## GNAQ (Guanine nucleotide-binding protein subunit alpha) in Macaca mulatta

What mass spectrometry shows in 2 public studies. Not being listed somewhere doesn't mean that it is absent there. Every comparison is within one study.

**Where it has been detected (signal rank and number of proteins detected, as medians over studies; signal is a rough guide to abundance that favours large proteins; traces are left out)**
hippocampus — rank 500 of 5800 (1 study)
supramarginal gyrus — rank 550 of 6200 (1 study)
aortic arch — rank 510 of 4800 (1 study)
superior temporal gyrus — rank 580 of 6000 (1 study)
hypothalamus — rank 660 of 6100 (1 study)
carotid artery — rank 640 of 4500 (1 study)
fallopian tube — rank 770 of 6400 (1 study)
femoral artery — rank 590 of 3500 (1 study)
frontal pole — rank 810 of 6000 (1 study)
pituitary gland — rank 980 of 7200 (1 study)
femoral vein — rank 710 of 3300 (1 study)
uterus — rank 880 of 4800 (1 study)
entorhinal cortex — rank 460 of 1300 (1 study)
primary visual cortex — rank 500 of 1200 (1 study)
dorsolateral prefrontal cortex — rank 490 of 1100 (1 study)
duodenum — rank 1200 of 5900 (1 study)
lung — rank 1200 of 6200 (1 study)
ovary — rank 1100 of 4400 (1 study)
stomach — rank 1400 of 6600 (1 study)
kidney — rank 1300 of 5900 (1 study)
adrenal gland — rank 1500 of 7100 (1 study)
cecum — rank 1800 of 6500 (1 study)
skin of back — rank 1700 of 5300 (1 study)
pancreas — rank 2000 of 5300 (1 study)
facial skin — rank 1700 of 3400 (1 study)
thyroid gland — rank 2100 of 5000 (1 study)
thymus — rank 2600 of 6800 (1 study)
ileocecum — rank 2300 of 5300 (1 study)
liver — rank 2300 of 4900 (1 study)
heart — rank 1900 of 3300 (1 study)